C2CD3 (C2 domain-containing protein 3), Homo sapiens

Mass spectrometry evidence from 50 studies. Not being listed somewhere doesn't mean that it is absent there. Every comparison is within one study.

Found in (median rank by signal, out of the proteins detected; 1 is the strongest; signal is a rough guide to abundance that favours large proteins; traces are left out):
  hCMEC/D3 cells: no. 390 of 3200 (1 study)
  iPSC-derived dopaminergic neurons: no. 1400 of 8800 (1 study)
  DAOY cells: no. 1200 of 7000 (1 study)
  D283 Med cells: no. 1800 of 9600 (1 study)
  heart left ventricle: no. 1300 of 2800 (2 studies, 620 to 1900)
  A549-ACE2 cells: no. 2400 of 5700 (1 study)
  A549-ACE2 cells (Homo sapiens with Severe acute respiratory syndrome-related coronavirus): no. 2500 of 5700 (1 study)
  HL-60 cells: no. 2600 of 5900 (1 study)
  A549-ACE2 cells (Homo sapiens with Severe acute respiratory syndrome coronavirus 2): no. 2600 of 5700 (1 study)
  skeletal muscle: no. 2900 of 5100 (1 study)
  COR-L24 cells: no. 4000 of 8500 (1 study)
  KBM-7 cells: no. 4100 of 7500 (1 study)
  A549 cells (Homo sapiens with Influenza A virus): no. 5300 of 8600 (1 study)
  cancer cell lines: no. 5100 of 7300 (1 study)
  prostate cancer cells: no. 5900 of 9600 (1 study)
  cultured cancer cells: no. 5500 of 8300 (1 study)
  HMC3 cells: no. 5500 of 8200 (1 study)
  RC-K8 cells: no. 5400 of 7800 (1 study)
  MDA-MB-468 cells: no. 6700 of 11000 (1 study)
  NCI-H660 cells: no. 6400 of 9500 (1 study)
  Merkel cell carcinoma xenograft tumor (Homo sapiens with Mus musculus): no. 6800 of 11000 (1 study)
  HEK293 cells: no. 6600 of 10000 (2 studies, 5800 to 7400)
  HCT116 cells: no. 7000 of 11000 (1 study)

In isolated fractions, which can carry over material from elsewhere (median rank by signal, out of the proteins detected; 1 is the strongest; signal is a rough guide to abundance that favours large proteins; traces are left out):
  KE-37 cells, centrosomes: no. 380 of 3000 (1 study)

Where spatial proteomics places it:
  centrosome: HEK293 cells
  Golgi apparatus, including endosome and lysosome (UniProt gives cytoplasm and cytoskeleton): MCF7 cells, NCI-H322 cells

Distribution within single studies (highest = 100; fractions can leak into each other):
  COR-L24 cells 100, KYSE-270 cells 14, TT cells 9

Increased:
  human HFFF-TERT fibroblasts | MG132 (from 2 h after infection) vs no MG132, in vaccinia virus infection at 12 h | 1.6x (n=3)
  human K029A melanoma cells | chronic BRAF-inhibitor resistant vs parental, both DMSO-treated | 1.5x (n=3)
  early-stage non-small cell lung cancer tumours | large cell neuroendocrine carcinoma vs adenocarcinoma | 1.3x (n=10)
  human PaTu-8902 pancreatic cancer cells | 5 uM brequinar (7 days) vs DMSO | 1.3x (n=3)

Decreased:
  human HMC3 microglial cells | narciclasine (24 h) vs DMSO | 3.8x (n=3)
  human HMC3 microglial cells | Torin2 (24 h) vs DMSO | 2.4x (n=3)
  proliferative early-passage human IMR90 lung fibroblasts | Inflachromene (5 days) vs untreated | 1.5x (n=3)
  H9 human embryonic stem cells differentiating into induced neurons by NGN2 induction | day 2 vs day 0 of neuronal differentiation | 1.3x (n=2)
  H9 human embryonic stem cells differentiating into induced neurons by NGN2 induction | day 4 vs day 0 of neuronal differentiation | 1.3x (n=2)
  H9 human embryonic stem cells differentiating into induced neurons by NGN2 induction | day 6 vs day 0 of neuronal differentiation | 1.5x (n=2)
  H9 human embryonic stem cells differentiating into induced neurons by NGN2 induction | day 8 vs day 0 of neuronal differentiation | 1.4x (n=2); this study has 2 more such comparisons
  human KOLF2.1J iPSCs differentiated into neurons in culture | day 7 of neuronal differentiation vs undifferentiated iPSCs | 2.3x (n=5)
  human MCF7 breast cancer cells | tamoxifen-resistant (TAMR) vs parental, both serum-starved and unstimulated | 3.8x (n=3)
  human MDA-MB-231 breast cancer cells | WEHI-092 (6 h) vs DMSO | 1.5x (n=5)
  human MDA-MB-231 triple-negative breast cancer cells | radioresistant vs parental (radiosensitive) | 2.9x (n=3)
  human OCI-Ly18 diffuse large B cell lymphoma cells | DOT1L inhibitor plus EZH2 inhibitor vs DMSO | 2x (n=4)
  human PANC-1 pancreatic cancer cells | RMC-7977 (168 h) vs DMSO | 1.7x (n=3)
  human PaTu-8988T pancreatic cancer cells | 5 uM brequinar (24 h) vs DMSO | 1.5x (n=3)
  human ReNcell neural stem cells differentiated into neurons | day 8 vs day 0 of neuronal induction, 2D culture | 1.3x (n=2)
  human ReNcell neural stem cells differentiated into neurons | day 8 vs day 0 of neuronal induction, 3D culture | 1.6x (n=2)
  human SH-SY5Y neuroblastoma cells | differentiation for 10 days vs undifferentiated, wild type | 1.7x (n=3)

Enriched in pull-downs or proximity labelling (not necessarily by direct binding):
  streptavidin pull-downs of biotinylated proteins from human cells with doxycycline-inducible TurboID fusions | RAF1 catalytic domain-TurboID vs GFP-TurboID, both in full medium | 3.7x (n=3)
  streptavidin pull-downs of biotinylated proteins from human cells with doxycycline-inducible TurboID fusions | RAF1 catalytic domain-TurboID vs GFP-TurboID, both amino acid starved for 30 min | 3.7x (n=3)
  streptavidin pull-downs of biotinylated proteins from human HEK293 (Flp-In T-REx) cells expressing PSMA4-miniTurbo vs streptavidin pull-downs of biotinylated proteins from human HEK293 (Flp-In T-REx) cells expressing miniTurbo alone | PSMA4-miniTurbo pull-down vs miniTurbo-only control pull-down, both untreated | 2.2x (n=4)
  APEX2 proximity-labelling streptavidin pull-downs from human U2OS Flp-In T-REx cells expressing mitochondria-anchored FRB-FIS1 | APEX2-ULK1 wild type vs APEX2 alone, both tethered to mitochondria | quantified only in ULK1 wild-type (n=3)

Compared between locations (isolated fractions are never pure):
  laser-microdissected epithelial cells from human fallopian tube lesions and high-grade serous carcinoma | FOXJ1-positive vs FOXJ1-negative epithelium | 2x higher (n=25)

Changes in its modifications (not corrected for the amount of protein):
  S1606 phosphorylation (Q4AC94): human OVCAR5 ovarian cancer cells | cisplatin for 24 h vs untreated, V5 control cells | quantified only in V5 untreated (n=4)
  S1606 phosphorylation (Q4AC94): human OVCAR5 ovarian cancer cells | cisplatin for 24 h vs untreated, V5-CT45 cells | quantified only in CT45 untreated (n=4)
  S1829 phosphorylation (Q4AC94): human DLD-1 cells | 10% serum (10 min) vs untreated | 4.7x lower (n=4)
  S1874 phosphorylation (Q4AC94): human SU-DHL-4 cells | additional 10% serum (10 min) vs untreated | 23x higher (n=4)
  S2114 phosphorylation (Q4AC94): human RPE1 epithelial cells | DYRK1B-SFB overexpression (doxycycline, 36 h) vs DYRK1B control line | 1.3x higher (n=2)
  S2114 phosphorylation (Q4AC94): human RPE-1 retinal pigment epithelial cells | kinase-dead DYRK1A(K188R)-SFB vs wild-type DYRK1A-SFB overexpression | 1.4x higher (n=4)
  S2132 phosphorylation (Q4AC94): human RPE1 epithelial cells | DYRK1B-SFB overexpression (doxycycline, 36 h) vs DYRK1B control line | 1.4x lower (n=2)
  S2132 phosphorylation (Q4AC94): human RPE-1 retinal pigment epithelial cells | DYRK1A(WT)-SFB overexpression vs parental | 1.7x lower (n=4)
  S2132 phosphorylation (Q4AC94): human RPE-1 retinal pigment epithelial cells | kinase-dead DYRK1A(K188R)-SFB vs wild-type DYRK1A-SFB overexpression | 1.6x higher (n=4)
  S2132 phosphorylation (Q4AC94): human SW-480 colorectal adenocarcinoma cells | LB-100 (4 µM, 12 h) vs untreated | 1.7x lower (n=4)
  S2146 phosphorylation (Q4AC94): human cardiac myocytes (HCM) in culture | 10% serum (10 min) vs untreated | 4.4x lower (n=4)
  S2146 phosphorylation (Q4AC94): human DLD-1 cells | 10% serum (10 min) vs untreated | 1.9x lower (n=4)
  S2146 phosphorylation (Q4AC94): human HaCaT cells | 10% serum (10 min) vs untreated | 1.8x lower (n=4)
  S2148 phosphorylation (Q4AC94): human PANC-1 pancreatic carcinoma cells | vvDD-IL2 vaccinia virus infection vs mock | 1.5x higher (n=4)
  S260 phosphorylation (Q4AC94): human HaCaT cells | 10% serum (10 min) vs untreated | 7.1x higher (n=4)
  S282 phosphorylation (Q4AC94): human BT-474 cells | 10% serum (10 min) vs untreated | 3.3x lower (n=4)
  S282 phosphorylation (Q4AC94): human cardiac myocytes (HCM) in culture | 10% serum (10 min) vs untreated | 6.9x lower (n=4)
  S301 phosphorylation (Q4AC94): human DLD-1 cells | 10% serum (10 min) vs untreated | 8.3x lower (n=4)
  S466 phosphorylation (Q4AC94): human PANC-1 pancreatic carcinoma cells | vvDD-IL2 vaccinia virus infection vs mock | 1.8x lower (n=4)
  S554 phosphorylation (Q4AC94): human BT-474 cells | 10% serum (10 min) vs untreated | 1.8x lower (n=4)
  S976 phosphorylation (Q4AC94): human BT-474 cells | 10% serum (10 min) vs untreated | 3.4x higher (n=4)